**Rattus norvegicus Transcription factor BTF3 (Btf3l5)**

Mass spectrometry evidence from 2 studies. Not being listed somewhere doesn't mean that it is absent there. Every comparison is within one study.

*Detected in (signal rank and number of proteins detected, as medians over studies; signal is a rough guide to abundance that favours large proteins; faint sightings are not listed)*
* kidney tubules [#1600 of 5900 (1 study)]
* glomerulus [#1700 of 6200 (1 study)]
* atrial cardiomyocytes [#1900 of 4400 (1 study)]